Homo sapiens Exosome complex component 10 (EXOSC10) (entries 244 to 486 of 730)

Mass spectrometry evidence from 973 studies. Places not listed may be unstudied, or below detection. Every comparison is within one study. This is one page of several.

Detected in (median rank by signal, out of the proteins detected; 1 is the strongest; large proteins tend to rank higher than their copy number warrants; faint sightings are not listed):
HepG2 cells | rank 1600 of 6200 (19 studies, middle half 1200 to 2000)
peripheral blood leukemia cells | rank 1500 of 5600 (3 studies, 1300 to 1600)
SKOV3-IP1 cells | rank 1600 of 6300 (1 study)
BJ-5ta cells | rank 1600 of 6400 (1 study)
H441 cells | rank 1800 of 7600 (3 studies, 940 to 2400)
naive T cells | rank 1500 of 5400 (1 study)
LS1034 cells | rank 1800 of 7900 (1 study)
MEG-01 cells | rank 1700 of 7300 (2 studies, 520 to 3000)
1411H cells | rank 930 of 2100 (1 study)
K562 cells | rank 1600 of 5900 (23 studies, middle half 960 to 1800)
HMy2.C1R cells | rank 1800 of 7700 (1 study)
NCI-H1975 cells | rank 1500 of 5500 (2 studies, 1500 to 1600)
MCF10A cells | rank 1700 of 6800 (6 studies, 600 to 2700)
SK-HEP-1 cells | rank 1200 of 3600 (1 study)
THP-1 cells | rank 1400 of 4600 (18 studies, middle half 1100 to 1800)
peripheral blood AML blasts | rank 1500 of 5500 (1 study)
MAST109 cells | rank 1900 of 8700 (1 study)
C-28/I2 cells | rank 1300 of 3800 (1 study)
mammary epithelial and breast cancer cell lines | rank 1400 of 4300 (1 study)
lentoid bodies | rank 2000 of 8700 (1 study)
HK-2 cells (Homo sapiens with Severe acute respiratory syndrome coronavirus 2) | rank 1400 of 4300 (1 study)
neuroblastoma cells | rank 1300 of 3800 (1 study)
mammary xenograft tumor (Homo sapiens with Mus musculus) | rank 1900 of 8100 (1 study)
H1299 cells | rank 1600 of 5900 (2 studies, 1400 to 1900)
TT cells | rank 1900 of 8100 (1 study)
EBC-1 cells | rank 1800 of 7100 (1 study)
SCaBER cells | rank 1600 of 5400 (1 study)
astrocytes (Homo sapiens with Human immunodeficiency virus 1 with Severe acute respiratory syndrome coronavirus 2) | rank 1600 of 5600 (1 study)
RD cells | rank 1900 of 7700 (2 studies, 1400 to 2400)
AC16 cells | rank 1700 of 6500 (2 studies, 1600 to 1800)
Caco-2 cells | rank 1500 of 5200 (5 studies, 710 to 2800)
low-grade serous ovarian carcinoma cell lines | rank 1600 of 5500 (1 study)
iPSC-derived myoblasts | rank 1600 of 5700 (1 study)
NB1 cells | rank 2000 of 8300 (2 studies, 1000 to 2900)
C3A cells | rank 1300 of 3400 (1 study)
Huh7 cells | rank 1800 of 7200 (11 studies, middle half 1200 to 2000)
medulloblastoma | rank 1900 of 7700 (2 studies, 1400 to 2400)
CHLA-266 cells | rank 1100 of 2700 (1 study)
retinal pigment epithelium | rank 1800 of 7100 (1 study)
iPSC-derived cardiomyocytes | rank 1700 of 6100 (6 studies, 920 to 3400)
Huh1 cells | rank 1700 of 5900 (2 studies, 1600 to 1700)
AML cells | rank 1700 of 5800 (4 studies, 360 to 2300)
A431 cells | rank 1900 of 7900 (3 studies, 1500 to 2400)
N/TERT keratinocytes | rank 1500 of 4700 (1 study)
Flp-In 293 cells | rank 1900 of 7700 (1 study)
leukemic stem/progenitor cells | rank 1900 of 7800 (1 study)
LUHMES cells | rank 1500 of 4700 (2 studies, 1300 to 1700)
HepAD38 cells | rank 1500 of 4400 (1 study)
memory T cells | rank 1600 of 5500 (1 study)
head and neck squamous cell carcinoma tumor | rank 2100 of 9200 (1 study)
SiHa cells (Homo sapiens with Human papillomavirus type 16) | rank 1400 of 3900 (1 study)
SW1463 cells | rank 2100 of 8600 (1 study)
HFF-1 cells (Homo sapiens with Human betaherpesvirus 5) | rank 1600 of 5100 (1 study)
glioblastoma cells | rank 1800 of 6400 (5 studies, 490 to 3600)
hCMEC/D3 cells | rank 1700 of 5500 (2 studies, 1400 to 1900)
22Rv1 cells | rank 1600 of 5100 (8 studies, middle half 1300 to 1800)
PC-3 cells | rank 1700 of 5800 (10 studies, middle half 1500 to 1900)
lung | rank 2100 of 8800 (3 studies, 2000 to 2400)
Calu-3 cells | rank 2000 of 7400 (2 studies, 1200 to 2700)
Patu-T cells | rank 1200 of 2800 (1 study)
LS174T cells | rank 1600 of 4700 (2 studies, 1300 to 1800)
proximal tubular epithelial cells | rank 1800 of 6400 (1 study)
CCRF-CEM cells | rank 1400 of 3600 (1 study)
enteroids | rank 1800 of 6300 (1 study)
diffuse intrinsic pontine glioma cells | rank 1200 of 2600 (1 study)
HD-MB03 cells | rank 1500 of 4300 (2 studies)
QBI-293 cells | rank 1900 of 7000 (1 study)
PeTa cells | rank 1400 of 3700 (1 study)
astrocytes (Homo sapiens with Severe acute respiratory syndrome coronavirus 2) | rank 1700 of 5600 (1 study)
CuFi-5 cells | rank 1400 of 3700 (1 study)
MRC-5 cells | rank 1600 of 4700 (2 studies, 1100 to 2100)
A375R cells | rank 1700 of 5600 (1 study)
EA.hy926 cells | rank 2100 of 7900 (2 studies, 1700 to 2400)
MRC-5 cells (Homo sapiens with Simian adenovirus Y25 with Severe acute respiratory syndrome coronavirus 2) | rank 1800 of 5900 (1 study)
AMO-1 cells | rank 1500 of 3900 (2 studies, 780 to 2100)
lung microvascular endothelial cells | rank 1600 of 4600 (1 study)
143B cells | rank 1600 of 4500 (1 study)
MOLT-16 cells | rank 1400 of 3400 (1 study)
liver sinusoidal endothelial cells | rank 1900 of 6800 (1 study)
astrocytes | rank 1500 of 4000 (2 studies, 1400 to 1600)
CD4+CCR6+ T cells | rank 1700 of 5000 (1 study)
MM.1S cells | rank 1800 of 5600 (8 studies, middle half 1100 to 2400)
Calu-3 cells (Homo sapiens with Severe acute respiratory syndrome coronavirus 2) | rank 2000 of 7400 (4 studies, 940 to 2800)
induced neurons | rank 2100 of 7600 (3 studies, 200 to 2600)
RPMI-8226 cells | rank 1900 of 6200 (2 studies, 1300 to 2500)
RPTEC/TERT1 cells | rank 1500 of 4000 (1 study)
MCF-7 cells | rank 1800 of 5600 (24 studies, middle half 1300 to 2300)
BE(2)-C cells | rank 2100 of 7400 (1 study)
NT2-D1 cells | rank 1700 of 4800 (1 study)
RPE1 cells | rank 1700 of 5100 (2 studies, 1400 to 2000)
BxPC-3 cells | rank 1400 of 3400 (2 studies)
HPB-ALL cells | rank 1400 of 3200 (1 study)
P12-ICHIKAWA cells | rank 1400 of 3300 (1 study)
MV4-11 cells | rank 1900 of 6300 (6 studies, 920 to 2300)
melanoma | rank 2100 of 7400 (2 studies, 1800 to 2400)
Ishikawa cells | rank 1800 of 5400 (2 studies, 1100 to 2500)
2102Ep cells | rank 1400 of 3200 (1 study)
BT-20 cells | rank 1900 of 6000 (2 studies, 1200 to 2700)
OE33 cells | rank 1700 of 4600 (2 studies, 1500 to 1900)
CD34+ bone marrow cells | rank 1600 of 4100 (1 study)
PNT1A cells | rank 1800 of 5300 (1 study)
NCI-H2030 cells | rank 1900 of 5600 (2 studies, 1600 to 2200)
NCI-H838 cells | rank 1400 of 3100 (1 study)
colon organoids | rank 2200 of 7500 (1 study)
colon cancer cells | rank 2000 of 6100 (1 study)
HEK293 Flp-In cells | rank 2300 of 8400 (1 study)
DAOY cells | rank 2000 of 5900 (2 studies, 1400 to 2500)
pancreatic duct-like organoids | rank 1800 of 5000 (2 studies, 1700 to 1900)
LNCaP cells | rank 2000 of 6100 (6 studies, 980 to 3000)
KMS-34 cells | rank 1700 of 4700 (1 study)
HBEC3-KT cells | rank 1700 of 4600 (1 study)
CD8+ CAR-T cells | rank 2000 of 6400 (1 study)
placenta barrier model | rank 2100 of 7000 (1 study)
U251 cells | rank 1900 of 5400 (3 studies, 1600 to 2200)
HEL cells | rank 1900 of 5500 (1 study)
A2780 cells | rank 2200 of 7300 (3 studies, 1200 to 2300)
pluripotent stem cells | rank 2000 of 5600 (1 study)
B-ALL cells | rank 1100 of 1800 (1 study)
KARPAS-45 cells | rank 1500 of 3400 (1 study)
WPMY-1 cells | rank 1500 of 3100 (1 study)
pericytes | rank 2100 of 6500 (1 study)
breast cell lines | rank 1300 of 2300 (1 study)
midbrain organoids | rank 2100 of 6300 (1 study)
cancer-associated fibroblasts | rank 2200 of 6700 (2 studies, 700 to 3600)
Burkitt lymphoma tumor | rank 1800 of 4900 (1 study)
Ramos cells | rank 1800 of 4500 (5 studies, 1500 to 3000)
SUP-T1 cells | rank 1400 of 2700 (2 studies, 1200 to 1600)
SK-N-BE(2)-C cells | rank 1800 of 4700 (1 study)
MNT-1 cells | rank 2000 of 5800 (2 studies, 1500 to 2500)
NCI-H23 cells | rank 2100 of 6100 (2 studies, 1800 to 2300)
HSC-6 cells | rank 1500 of 3200 (1 study)
cerebral organoids | rank 2100 of 6100 (6 studies, 1700 to 3800)
NCI-H660 cells | rank 2600 of 9500 (1 study)
triple-negative breast cancer cells | rank 1300 of 2300 (1 study)
medulloblastoma tumor | rank 2400 of 8300 (1 study)
H1792 cells | rank 1400 of 2900 (1 study)
umbilical vein endothelial cells | rank 2000 of 5600 (4 studies, 1200 to 2800)
T cells | rank 1800 of 4400 (5 studies, 1400 to 2300)
iPSC-derived podocytes | rank 1600 of 3400 (1 study)
VM-Cub-1 cells | rank 1300 of 2400 (1 study)
colorectal cancer organoids | rank 2200 of 6300 (2 studies, 1000 to 3300)
A549-ACE2 cells (Homo sapiens with Severe acute respiratory syndrome-related coronavirus) | rank 2100 of 5700 (1 study)
SK-OV-3 cells | rank 1800 of 4400 (4 studies, 1500 to 3100)
hematopoietic stem cells | rank 1600 of 3500 (1 study)
ERα-CALUX cells | rank 1900 of 4700 (1 study)
iPSC-derived endothelial cells | rank 2200 of 6700 (1 study)
Huh7 xenograft tumor (Homo sapiens with Mus musculus) | rank 1800 of 4400 (1 study)
urothelial tumor cells | rank 1700 of 3700 (1 study)
JHOC-5 cells | rank 2300 of 6900 (2 studies, 1800 to 2700)
EGI-1 cells | rank 2100 of 5800 (1 study)
blastocyst | rank 2100 of 5800 (1 study)
MFM223 and MDA-MB-231 cells | rank 2300 of 6900 (1 study)
OVCAR-3 cells | rank 2600 of 8700 (2 studies, 1900 to 3300)
iPSC-derived cardiomyocyte differentiation culture | rank 1800 of 4400 (1 study)
CD3+ T cells | rank 1600 of 3100 (1 study)
PEER cells | rank 1600 of 3400 (1 study)
THP-1 macrophages | rank 2100 of 5500 (5 studies, 590 to 3000)
iPSC-derived microglia | rank 2300 of 6700 (2 studies, 920 to 3700)
DU145 cells | rank 2200 of 6200 (2 studies, 1600 to 2900)
ALL-SIL cells | rank 1600 of 3300 (1 study)
pancreatic neuroendocrine neoplasm | rank 2400 of 7000 (1 study)
stem cell-derived islets | rank 2000 of 4700 (1 study)
peripheral blood leukocytes | rank 1800 of 4100 (1 study)
COR-L24 cells | rank 2700 of 8500 (1 study)
esophagus | rank 2200 of 5800 (3 studies, 2100 to 3900)
HT-29 cells | rank 2500 of 7500 (5 studies, 520 to 3400)
HGEK-16 gingival keratinocytes (Homo sapiens with Aggregatibacter aphrophilus) | rank 1700 of 3300 (1 study)
RT-112 cells | rank 1500 of 2600 (1 study)
chronic lymphocytic leukemia cells | rank 1800 of 3800 (3 studies, 1400 to 2500)
pluripotent stem cell-derived neurons | rank 1900 of 4100 (1 study)
LOUCY cells | rank 1800 of 3600 (1 study)
BT-474 cells | rank 2200 of 5800 (4 studies, 940 to 3100)
HSB-2 cells | rank 1700 of 3300 (1 study)
DLD-1 cells | rank 1800 of 3800 (9 studies, middle half 1500 to 2000)
HGEK-16 gingival keratinocytes | rank 1600 of 3100 (1 study)
iPSC-derived midbrain progenitor cells | rank 2400 of 6700 (1 study)
DKFZ-BT66 cells | rank 2200 of 5700 (1 study)
DKFZ-BT40 cells | rank 2200 of 5600 (1 study)
H4 cells | rank 2100 of 5100 (1 study)
C1R cells | rank 1400 of 2200 (1 study)
iPSC-derived neurons | rank 2500 of 6800 (6 studies, 1100 to 3300)
HUVEC | rank 2400 of 6500 (5 studies, 1700 to 3600)
valve interstitial cells | rank 2600 of 7600 (1 study)
SCC-25 cells | rank 1700 of 3300 (1 study)
activated CD4+ T cells | rank 1800 of 3400 (1 study)
endothelial cells | rank 2000 of 4300 (1 study)
H4 neuroglioma cells | rank 1800 of 3500 (1 study)
ACH-3P cells | rank 1600 of 2600 (1 study)
breast | rank 2500 of 6600 (2 studies, 1300 to 3700)
brainstem organoids | rank 1700 of 3000 (1 study)
ventricular zone | rank 1600 of 2600 (1 study)
pancreas | rank 2500 of 6300 (2 studies, 1900 to 3000)
exocrine pancreas | rank 2400 of 5800 (2 studies, 2200 to 2500)
pericytes (Homo sapiens with Human immunodeficiency virus 1 with Severe acute respiratory syndrome coronavirus 2) | rank 2500 of 6500 (1 study)
PC-3 and PC-3M cells | rank 1600 of 2600 (1 study)
HGEK-16 gingival keratinocytes (Homo sapiens with Aggregatibacter aphrophilus with Aggregatibacter actinomycetemcomitans) | rank 1800 of 3300 (1 study)
BeWo b30 cells | rank 2000 of 4000 (1 study)
brain microvascular endothelial cells | rank 2200 of 5100 (4 studies, 1900 to 2600)
ChiPS4 cells | rank 2000 of 3900 (1 study)
spleen | rank 1800 of 3200 (1 study)
JSQ-3 cells | rank 1800 of 3300 (1 study)
induced regulatory T cells | rank 1900 of 3500 (1 study)
pericytes (Homo sapiens with Severe acute respiratory syndrome coronavirus 2) | rank 2600 of 6500 (1 study)
CD8+ T cells | rank 1700 of 2800 (2 studies, 1500 to 1800)
monocytes | rank 2000 of 3900 (1 study)
WM-266-4 cells | rank 1600 of 2500 (1 study)
BT40 cells | rank 2200 of 4600 (1 study)
iPSC-derived dopaminergic neurons | rank 3000 of 8800 (1 study)
differentiated neural progenitor cells | rank 2500 of 5900 (1 study)
iPSC-derived astrocytes | rank 2700 of 6800 (4 studies, 2200 to 2900)
CD4+ CAR-T cells | rank 2300 of 5100 (1 study)
RMG-1 cells | rank 1600 of 2500 (1 study)
thymus | rank 1800 of 3100 (1 study)
HGEK-16 gingival keratinocytes (Homo sapiens with Aggregatibacter actinomycetemcomitans) | rank 1900 of 3300 (1 study)
UPMD2 cells | rank 1800 of 3200 (1 study)
RERF-LC-KJ cells | rank 1900 of 3300 (1 study)
dermal lymphatic endothelial cells | rank 2200 of 4600 (1 study)
SU-DIPGXIII cells | rank 1700 of 2600 (1 study)
VCaP cells | rank 2600 of 6300 (2 studies, 2200 to 3000)
cholangiocytes | rank 2900 of 7500 (1 study)
monocyte-derived macrophages | rank 2600 of 5700 (4 studies, 1300 to 3600)
SW1710 cells | rank 1700 of 2500 (1 study)
brain endothelial cells | rank 3100 of 8500 (1 study)
AGS cells | rank 2500 of 5300 (3 studies, 1800 to 2600)
keratinocytes | rank 2200 of 4200 (4 studies, 2000 to 2900)
neutrophils | rank 1700 of 2500 (1 study)
ES-2 cells | rank 2400 of 4800 (1 study)
organotypic epidermis | rank 2800 of 6700 (1 study)
bone marrow stromal stem cells | rank 2100 of 3700 (1 study)
breast tumor | rank 2400 of 4700 (4 studies, 1500 to 3800)
SW48 cells | rank 2000 of 3400 (1 study)
bronchial epithelial cells | rank 2100 of 3600 (2 studies, 1200 to 3000)
skin tumor | rank 2800 of 6500 (1 study)
A431/CCKBR cells | rank 2000 of 3500 (1 study)
SK-MEL-239 cells | rank 2400 of 4700 (1 study)
H1975 cells | rank 1900 of 3000 (1 study)
patient-derived glioblastoma cells | rank 2200 of 4100 (1 study)
RCC4 cells | rank 2800 of 6300 (1 study)
iPSC-derived macrophages | rank 3000 of 7200 (2 studies, 2500 to 3400)
IMR-90 cells | rank 3000 of 7500 (1 study)
podocytes | rank 1900 of 2900 (1 study)
NCI-H1650 cells | rank 2000 of 3300 (1 study)
neurons | rank 2700 of 5800 (1 study)